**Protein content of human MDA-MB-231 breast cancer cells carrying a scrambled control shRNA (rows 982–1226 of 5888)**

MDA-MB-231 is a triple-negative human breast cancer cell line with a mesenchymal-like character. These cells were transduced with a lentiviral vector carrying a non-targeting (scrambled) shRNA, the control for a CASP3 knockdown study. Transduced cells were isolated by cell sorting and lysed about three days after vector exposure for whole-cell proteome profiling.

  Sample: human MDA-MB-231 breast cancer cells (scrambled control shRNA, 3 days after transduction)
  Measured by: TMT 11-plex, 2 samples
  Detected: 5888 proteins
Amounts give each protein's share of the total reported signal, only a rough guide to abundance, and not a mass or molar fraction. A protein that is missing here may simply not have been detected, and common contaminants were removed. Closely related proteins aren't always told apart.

982. SEC16A (Protein transport protein Sec16A) [O15027] — 0.025%
983. NDUFV1 (NADH dehydrogenase [ubiquinone] flavoprotein 1, mitochondrial) [P49821] — 0.025%
984. SRSF1 (Serine/arginine-rich splicing factor 1) [Q07955] — 0.025%
985. NOP58 (Nucleolar protein 58) [Q9Y2X3] — 0.025%
986. MAP7D1 (MAP7 domain-containing protein 1) [Q3KQU3] — 0.025%
987. CMAS (N-acylneuraminate cytidylyltransferase) [Q8NFW8] — 0.025%
988. ERP44 (Endoplasmic reticulum resident protein 44) [Q9BS26] — 0.025%
989. HEBP1 (Heme-binding protein 1) [Q9NRV9] — 0.025%
990. PPP2R5D (Serine/threonine-protein phosphatase 2A 56 kDa regulatory subunit delta isoform) [Q14738] — 0.025%
991. RFC4 (Replication factor C subunit 4) [P35249] — 0.025%
992. RAB7A (Ras-related protein Rab-7a) [P51149] — 0.025%
993. RO60 (RNA-binding protein RO60) [P10155] — 0.025%
994. AIP (AH receptor-interacting protein) [O00170] — 0.025%
995. PPIL1 (Peptidyl-prolyl cis-trans isomerase-like 1) [Q9Y3C6] — 0.025%
996. NUP93 (Nuclear pore complex protein Nup93) [Q8N1F7] — 0.025%
997. PSME3 (Proteasome activator complex subunit 3) [P61289] — 0.025%
998. SLC25A3 (Solute carrier family 25 member 3) [Q00325] — 0.025%
999. PPID (Peptidyl-prolyl cis-trans isomerase D) [Q08752] — 0.025%
1000. NOMO2 (BOS complex subunit NOMO2) [Q5JPE7] — 0.025%
1001. TPM3 (Tropomyosin alpha-3 chain) [P06753] — 0.025%
1002. RBBP7 (Histone-binding protein RBBP7) [Q16576] — 0.025%
1003. NAA10 (N-alpha-acetyltransferase 10) [P41227] — 0.025%
1004. TXNDC12 (Thioredoxin domain-containing protein 12) [O95881] — 0.025%
1005. DNAJC8 (DnaJ homolog subfamily C member 8) [O75937] — 0.025%
1006. RAPH1 (Ras-associated and pleckstrin homology domains-containing protein 1) [Q70E73] — 0.025%
1007. SNRNP70 (U1 small nuclear ribonucleoprotein 70 kDa) [P08621] — 0.025%
1008. ADSS2 (Adenylosuccinate synthetase isozyme 2) [P30520] — 0.025%
1009. EGFR (Epidermal growth factor receptor) [P00533] — 0.025%
1010. DNAJB6 (DnaJ homolog subfamily B member 6) [O75190] — 0.025%
1011. IDH2 (Isocitrate dehydrogenase [NADP], mitochondrial) [P48735] — 0.025%
1012. PDCD11 (Protein RRP5 homolog) [Q14690] — 0.025%
1013. DHX30 (ATP-dependent RNA helicase DHX30) [Q7L2E3] — 0.025%
1014. EIF3M (Eukaryotic translation initiation factor 3 subunit M) [Q7L2H7] — 0.025%
1015. DDX42 (ATP-dependent RNA helicase DDX42) [Q86XP3] — 0.024%
1016. CMPK1 (UMP-CMP kinase) [P30085] — 0.024%
1017. ACAA2 (3-ketoacyl-CoA thiolase, mitochondrial) [P42765] — 0.024%
1018. DDX24 (ATP-dependent RNA helicase DDX24) [Q9GZR7] — 0.024%
1019. DBNL (Drebrin-like protein) [Q9UJU6] — 0.024%
1020. UGGT1 (UDP-glucose:glycoprotein glucosyltransferase 1) [Q9NYU2] — 0.024%
1021. UNC45A (Protein unc-45 homolog A) [Q9H3U1] — 0.024%
1022. TAOK3 (Serine/threonine-protein kinase TAO3) [Q9H2K8] — 0.024%
1023. FN1 (Fibronectin) [P02751] — 0.024%
1024. CRYBG1 (Beta/gamma crystallin domain-containing protein 1) [Q9Y4K1] — 0.024%
1025. PCMT1 (Protein-L-isoaspartate(D-aspartate) O-methyltransferase) [P22061] — 0.024%
1026. ALDH6A1 (Methylmalonate-semialdehyde/malonate-semialdehyde dehydrogenase [acylating], mitochondrial) [Q02252] — 0.024%
1027. PRPF31 (U4/U6 small nuclear ribonucleoprotein Prp31) [Q8WWY3] — 0.024%
1028. ARL3 (ADP-ribosylation factor-like protein 3) [P36405] — 0.024%
1029. BAX (Apoptosis regulator BAX) [Q07812] — 0.024%
1030. ENO2 (Gamma-enolase) [P09104] — 0.024%
1031. GOLGA2 (Golgin subfamily A member 2) [Q08379] — 0.024%
1032. ASPH (Aspartyl/asparaginyl beta-hydroxylase) [Q12797] — 0.024%
1033. ATP6V1A (V-type proton ATPase catalytic subunit A) [P38606] — 0.024%
1034. ZFR (Zinc finger RNA-binding protein) [Q96KR1] — 0.024%
1035. PPM1G (Protein phosphatase 1G) [O15355] — 0.024%
1036. IGF2BP2 (Insulin-like growth factor 2 mRNA-binding protein 2) [Q9Y6M1] — 0.024%
1037. PYCR1 (Pyrroline-5-carboxylate reductase 1, mitochondrial) [P32322] — 0.024%
1038. MCM7 (DNA replication licensing factor MCM7) [P33993] — 0.024%
1039. EDC4 (Enhancer of mRNA-decapping protein 4) [Q6P2E9] — 0.024%
1040. ERLIN1 (Erlin-1) [O75477] — 0.024%
1041. SAMHD1 (Deoxynucleoside triphosphate triphosphohydrolase SAMHD1) [Q9Y3Z3] — 0.024%
1042. RRS1 (Ribosome biogenesis regulatory protein homolog) [Q15050] — 0.024%
1043. UQCRC1 (Cytochrome b-c1 complex subunit 1, mitochondrial) [P31930] — 0.024%
1044. FAM114A1 (Protein NOXP20) [Q8IWE2] — 0.024%
1045. CDK1 (Cyclin-dependent kinase 1) [P06493] — 0.024%
1046. APEH (Acylamino-acid-releasing enzyme) [P13798] — 0.024%
1047. UCHL3 (Ubiquitin carboxyl-terminal hydrolase isozyme L3) [P15374] — 0.024%
1048. KIF23 (Kinesin-like protein KIF23) [Q02241] — 0.024%
1049. EIF3L (Eukaryotic translation initiation factor 3 subunit L) [Q9Y262] — 0.024%
1050. RBM39 (RNA-binding protein 39) [Q14498] — 0.023%
1051. MYDGF (Myeloid-derived growth factor) [Q969H8] — 0.023%
1052. TACC3 (Transforming acidic coiled-coil-containing protein 3) [Q9Y6A5] — 0.023%
1053. CUL2 (Cullin-2) [Q13617] — 0.023%
1054. CUL4B (Cullin-4B) [Q13620] — 0.023%
1055. PHPT1 (14 kDa phosphohistidine phosphatase) [Q9NRX4] — 0.023%
1056. ILK (Scaffold protein ILK) [Q13418] — 0.023%
1057. EML4 (Echinoderm microtubule-associated protein-like 4) [Q9HC35] — 0.023%
1058. PPFIBP1 (Liprin-beta-1) [Q86W92] — 0.023%
1059. VAPB (Vesicle-associated membrane protein-associated protein B/C) [O95292] — 0.023%
1060. CUL5 (Cullin-5) [Q93034] — 0.023%
1061. GFM1 (Elongation factor G, mitochondrial) [Q96RP9] — 0.023%
1062. PGM3 (Phosphoacetylglucosamine mutase) [O95394] — 0.023%
1063. IKBKG (NF-kappa-B essential modulator) [Q9Y6K9] — 0.023%
1064. KLC2 (Kinesin light chain 2) [Q9H0B6] — 0.023%
1065. HEXB (Beta-hexosaminidase subunit beta) [P07686] — 0.023%
1066. DYNLRB1 (Dynein light chain roadblock-type 1) [Q9NP97] — 0.023%
1067. FLOT1 (Flotillin-1) [O75955] — 0.023%
1068. GFUS (GDP-L-fucose synthase) [Q13630] — 0.023%
1069. PGLS (6-phosphogluconolactonase) [O95336] — 0.023%
1070. RNF20 (E3 ubiquitin-protein ligase BRE1A) [Q5VTR2] — 0.023%
1071. PEPD (Xaa-Pro dipeptidase) [P12955] — 0.023%
1072. ESD (S-formylglutathione hydrolase) [P10768] — 0.023%
1073. RANBP1 (Ran-specific GTPase-activating protein) [P43487] — 0.023%
1074. MCM2 (DNA replication licensing factor MCM2) [P49736] — 0.023%
1075. BCAS2 (Pre-mRNA-splicing factor SPF27) [O75934] — 0.023%
1076. COX5A (Cytochrome c oxidase subunit 5A, mitochondrial) [P20674] — 0.023%
1077. NSFL1C (NSFL1 cofactor p47) [Q9UNZ2] — 0.023%
1078. H1-10 (Histone H1.10) [Q92522] — 0.023%
1079. FABP5 (Fatty acid-binding protein 5) [Q01469] — 0.023%
1080. CLINT1 (Clathrin interactor 1) [Q14677] — 0.023%
1081. KIF2A (Kinesin-like protein KIF2A) [O00139] — 0.023%
1082. PSMD10 (26S proteasome non-ATPase regulatory subunit 10) [O75832] — 0.023%
1083. UTP14A (U3 small nucleolar RNA-associated protein 14 homolog A) [Q9BVJ6] — 0.023%
1084. FDPS (Farnesyl pyrophosphate synthase) [P14324] — 0.023%
1085. ATP6V1E1 (V-type proton ATPase subunit E 1) [P36543] — 0.023%
1086. TXNDC17 (Thioredoxin domain-containing protein 17) [Q9BRA2] — 0.023%
1087. CTBP1 (C-terminal-binding protein 1) [Q13363] — 0.023%
1088. PLAA (Phospholipase A-2-activating protein) [Q9Y263] — 0.023%
1089. ACADVL (Very long-chain specific acyl-CoA dehydrogenase, mitochondrial) [P49748] — 0.023%
1090. HIP1R (Huntingtin-interacting protein 1-related protein) [O75146] — 0.023%
1091. SRSF9 (Serine/arginine-rich splicing factor 9) [Q13242] — 0.023%
1092. GSR (Glutathione reductase, mitochondrial) [P00390] — 0.023%
1093. ALYREF (THO complex subunit 4) [Q86V81] — 0.023%
1094. GPATCH8 (G patch domain-containing protein 8) [Q9UKJ3] — 0.023%
1095. FAM120A (Constitutive coactivator of PPAR-gamma-like protein 1) [Q9NZB2] — 0.023%
1096. PURB (Transcriptional regulator protein Pur-beta) [Q96QR8] — 0.023%
1097. LGALS3BP (Galectin-3-binding protein) [Q08380] — 0.023%
1098. ZNF638 (Zinc finger protein 638) [Q14966] — 0.023%
1099. AP3B1 (AP-3 complex subunit beta-1) [O00203] — 0.023%
1100. AHCTF1 (Protein ELYS) [Q8WYP5] — 0.023%
1101. FARSA (Phenylalanine--tRNA ligase alpha subunit) [Q9Y285] — 0.023%
1102. CUX1 (Homeobox protein cut-like 1) [P39880] — 0.022%
1103. ERBIN (Erbin) [Q96RT1] — 0.022%
1104. CNBP (CCHC-type zinc finger nucleic acid binding protein) [P62633] — 0.022%
1105. SKP1 (S-phase kinase-associated protein 1) [P63208] — 0.022%
1106. JUP (Junction plakoglobin) [P14923] — 0.022%
1107. CSTF1 (Cleavage stimulation factor subunit 1) [Q05048] — 0.022%
1108. MTCL1 (Microtubule cross-linking factor 1) [Q9Y4B5] — 0.022%
1109. ANPEP (Aminopeptidase N) [P15144] — 0.022%
1110. NUCKS1 (Nuclear ubiquitous casein and cyclin-dependent kinase substrate 1) [Q9H1E3] — 0.022%
1111. PRPF40A (Pre-mRNA-processing factor 40 homolog A) [O75400] — 0.022%
1112. SAP18 (Histone deacetylase complex subunit SAP18) [O00422] — 0.022%
1113. ZC3H14 (Zinc finger CCCH domain-containing protein 14) [Q6PJT7] — 0.022%
1114. NUDCD1 (NudC domain-containing protein 1) [Q96RS6] — 0.022%
1115. POLDIP3 (Polymerase delta-interacting protein 3) [Q9BY77] — 0.022%
1116. USP7 (Ubiquitin carboxyl-terminal hydrolase 7) [Q93009] — 0.022%
1117. PSMB6 (Proteasome subunit beta type-6) [P28072] — 0.022%
1118. EBNA1BP2 (Probable rRNA-processing protein EBP2) [Q99848] — 0.022%
1119. NUP54 (Nucleoporin p54) [Q7Z3B4] — 0.022%
1120. CDC42BPB (Serine/threonine-protein kinase MRCK beta) [Q9Y5S2] — 0.022%
1121. DNTTIP2 (Deoxynucleotidyltransferase terminal-interacting protein 2) [Q5QJE6] — 0.022%
1122. NOP56 (Nucleolar protein 56) [O00567] — 0.022%
1123. RAP1B (Ras-related protein Rap-1b) [P61224] — 0.022%
1124. PDAP1 (28 kDa heat- and acid-stable phosphoprotein) [Q13442] — 0.022%
1125. COPS5 (COP9 signalosome complex subunit 5) [Q92905] — 0.022%
1126. LIMCH1 (LIM and calponin homology domains-containing protein 1) [Q9UPQ0] — 0.022%
1127. TP53 (Cellular tumor antigen p53) [P04637] — 0.022%
1128. ALDOC (Fructose-bisphosphate aldolase C) [P09972] — 0.022%
1129. CSTF2T (Cleavage stimulation factor subunit 2 tau variant) [Q9H0L4] — 0.022%
1130. SNRPA (U1 small nuclear ribonucleoprotein A) [P09012] — 0.022%
1131. PRPS1 (Ribose-phosphate pyrophosphokinase 1) [P60891] — 0.022%
1132. ATP6V1B2 (V-type proton ATPase subunit B, brain isoform) [P21281] — 0.022%
1133. PDHA1 (Pyruvate dehydrogenase E1 component subunit alpha, somatic form, mitochondrial) [P08559] — 0.022%
1134. PLOD2 (Procollagen-lysine,2-oxoglutarate 5-dioxygenase 2) [O00469] — 0.022%
1135. FAM136A (Protein FAM136A) [Q96C01] — 0.022%
1136. CIRBP (Cold-inducible RNA-binding protein) [Q14011] — 0.022%
1137. RBM14 (RNA-binding protein 14) [Q96PK6] — 0.022%
1138. ALCAM (CD166 antigen) [Q13740] — 0.022%
1139. GALNT2 (Polypeptide N-acetylgalactosaminyltransferase 2) [Q10471] — 0.022%
1140. NIBAN1 (Protein Niban 1) [Q9BZQ8] — 0.022%
1141. ACSL3 (Fatty acid CoA ligase Acsl3) [O95573] — 0.022%
1142. MYBBP1A (Myb-binding protein 1A) [Q9BQG0] — 0.022%
1143. ARFGAP3 (ADP-ribosylation factor GTPase-activating protein 3) [Q9NP61] — 0.022%
1144. TPD52 (Tumor protein D52) [P55327] — 0.022%
1145. EHD2 (EH domain-containing protein 2) [Q9NZN4] — 0.022%
1146. RPL27A (Large ribosomal subunit protein uL15) [P46776] — 0.022%
1147. AKAP8L (A-kinase anchor protein 8-like) [Q9ULX6] — 0.022%
1148. SUPT5H (Transcription elongation factor SPT5) [O00267] — 0.022%
1149. DUT (Deoxyuridine 5'-triphosphate nucleotidohydrolase, mitochondrial) [P33316] — 0.022%
1150. BRIX1 (Ribosome biogenesis protein BRX1 homolog) [Q8TDN6] — 0.022%
1151. RRM1 (Ribonucleoside-diphosphate reductase large subunit) [P23921] — 0.022%
1152. SNRPB (Small nuclear ribonucleoprotein-associated proteins B and B') [P14678] — 0.022%
1153. TAF15 (TATA-binding protein-associated factor 2N) [Q92804] — 0.021%
1154. DHX29 (ATP-dependent RNA helicase DHX29) [Q7Z478] — 0.021%
1155. DCTN4 (Dynactin subunit 4) [Q9UJW0] — 0.021%
1156. MRPS31 (Small ribosomal subunit protein mS31) [Q92665] — 0.021%
1157. MRPS9 (Small ribosomal subunit protein uS9m) [P82933] — 0.021%
1158. FAM50A (Protein FAM50A) [Q14320] — 0.021%
1159. CPOX (Oxygen-dependent coproporphyrinogen-III oxidase, mitochondrial) [P36551] — 0.021%
1160. CRK (Adapter molecule crk) [P46108] — 0.021%
1161. BAG3 (BAG family molecular chaperone regulator 3) [O95817] — 0.021%
1162. PREP (Prolyl endopeptidase) [P48147] — 0.021%
1163. RAD21 (Double-strand-break repair protein rad21 homolog) [O60216] — 0.021%
1164. MCTS1 (Malignant T-cell-amplified sequence 1) [Q9ULC4] — 0.021%
1165. ATP5IF1 (ATPase inhibitor, mitochondrial) [Q9UII2] — 0.021%
1166. CAPZA2 (F-actin-capping protein subunit alpha-2) [P47755] — 0.021%
1167. PCNP (PEST proteolytic signal-containing nuclear protein) [Q8WW12] — 0.021%
1168. EIF2AK2 (Interferon-induced, double-stranded RNA-activated protein kinase) [P19525] — 0.021%
1169. NIFK (MKI67 FHA domain-interacting nucleolar phosphoprotein) [Q9BYG3] — 0.021%
1170. MAP2K1 (Dual specificity mitogen-activated protein kinase kinase 1) [Q02750] — 0.021%
1171. TP53BP1 (TP53-binding protein 1) [Q12888] — 0.021%
1172. THOC1 (THO complex subunit 1) [Q96FV9] — 0.021%
1173. RRP1B (Ribosomal RNA processing protein 1 homolog B) [Q14684] — 0.021%
1174. CAT (Catalase) [P04040] — 0.021%
1175. BLMH (Bleomycin hydrolase) [Q13867] — 0.021%
1176. NXF1 (Nuclear RNA export factor 1) [Q9UBU9] — 0.021%
1177. DDX27 (Probable ATP-dependent RNA helicase DDX27) [Q96GQ7] — 0.021%
1178. P4HA1 (Prolyl 4-hydroxylase subunit alpha-1) [P13674] — 0.021%
1179. RPAP3 (RNA polymerase II-associated protein 3) [Q9H6T3] — 0.021%
1180. WDR44 (WD repeat-containing protein 44) [Q5JSH3] — 0.021%
1181. ANKRD17 (Ankyrin repeat domain-containing protein 17) [O75179] — 0.021%
1182. ACAT2 (Acetyl-CoA acetyltransferase, cytosolic) [Q9BWD1] — 0.021%
1183. RCN2 (Reticulocalbin-2) [Q14257] — 0.021%
1184. BSG (Basigin) [P35613] — 0.021%
1185. PHF3 (PHD finger protein 3) [Q92576] — 0.021%
1186. AFG3L2 (Mitochondrial inner membrane m-AAA protease component AFG3L2) [Q9Y4W6] — 0.021%
1187. SERPINB5 (Serpin B5) [P36952] — 0.021%
1188. GBE1 (1,4-alpha-glucan-branching enzyme) [Q04446] — 0.021%
1189. DNAJA2 (DnaJ homolog subfamily A member 2) [O60884] — 0.021%
1190. SAR1A (Small COPII coat GTPase SAR1A) [Q9NR31] — 0.021%
1191. BICD2 (Protein bicaudal D homolog 2) [Q8TD16] — 0.021%
1192. ARMC6 (Armadillo repeat-containing protein 6) [Q6NXE6] — 0.021%
1193. PLOD3 (Multifunctional procollagen lysine hydroxylase and glycosyltransferase LH3) [O60568] — 0.021%
1194. ICAM1 (Intercellular adhesion molecule 1) [P05362] — 0.021%
1195. CBX1 (Chromobox protein homolog 1) [P83916] — 0.021%
1196. PACSIN3 (Protein kinase C and casein kinase substrate in neurons protein 3) [Q9UKS6] — 0.021%
1197. PRPF4 (U4/U6 small nuclear ribonucleoprotein Prp4) [O43172] — 0.021%
1198. CGAS (Cyclic GMP-AMP synthase) [Q8N884] — 0.021%
1199. FLOT2 (Flotillin-2) [Q14254] — 0.021%
1200. NUP50 (Nuclear pore complex protein Nup50) [Q9UKX7] — 0.021%
1201. RAE1 (mRNA export factor RAE1) [P78406] — 0.021%
1202. RAB6A (Ras-related protein Rab-6A) [P20340] — 0.021%
1203. TMF1 (TATA element modulatory factor) [P82094] — 0.02%
1204. HMGN1 (Non-histone chromosomal protein HMG-14) [P05114] — 0.02%
1205. XPO1 (Exportin-1) [O14980] — 0.02%
1206. RPRD1B (Regulation of nuclear pre-mRNA domain-containing protein 1B) [Q9NQG5] — 0.02%
1207. MBNL1 (Muscleblind-like protein 1) [Q9NR56] — 0.02%
1208. NFKB2 (Nuclear factor NF-kappa-B p100 subunit) [Q00653] — 0.02%
1209. KIAA1217 (Sickle tail protein homolog) [Q5T5P2] — 0.02%
1210. ITGAV (Integrin alpha-V) [P06756] — 0.02%
1211. STOML2 (Stomatin-like protein 2, mitochondrial) [Q9UJZ1] — 0.02%
1212. NACA (Nascent polypeptide-associated complex subunit alpha) [Q13765] — 0.02%
1213. KRAS (GTPase KRas) [P01116] — 0.02%
1214. GALE (UDP-glucose 4-epimerase) [Q14376] — 0.02%
1215. MRPS5 (Small ribosomal subunit protein uS5m) [P82675] — 0.02%
1216. BOD1L1 (Biorientation of chromosomes in cell division protein 1-like 1) [Q8NFC6] — 0.02%
1217. SEC13 (Protein SEC13 homolog) [P55735] — 0.02%
1218. CUTA (Protein CutA) [O60888] — 0.02%
1219. SNX3 (Sorting nexin-3) [O60493] — 0.02%
1220. UCHL5 (Ubiquitin carboxyl-terminal hydrolase isozyme L5) [Q9Y5K5] — 0.02%
1221. SETD3 (Actin-histidine N-methyltransferase) [Q86TU7] — 0.02%
1222. STAM (Signal transducing adapter molecule 1) [Q92783] — 0.02%
1223. ATP5ME (ATP synthase F(0) complex subunit e, mitochondrial) [P56385] — 0.02%
1224. IK (Protein Red) [Q13123] — 0.02%
1225. FAM98B (Protein FAM98B) [Q52LJ0] — 0.02%
1226. RPL27 (Large ribosomal subunit protein eL27) [P61353] — 0.02%